## Xenopus tropicalis tom1 – Target of myb1 (Chicken)

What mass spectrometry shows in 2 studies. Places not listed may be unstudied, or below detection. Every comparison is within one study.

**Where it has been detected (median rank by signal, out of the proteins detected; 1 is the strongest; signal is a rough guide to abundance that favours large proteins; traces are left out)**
• stratum corneum; rank 57 of 290 (1 study)
• back skin; rank 970 of 2100 (1 study)
• toe tip; rank 1000 of 2300 (1 study)
• toe tip with claw; rank 1000 of 2100 (1 study)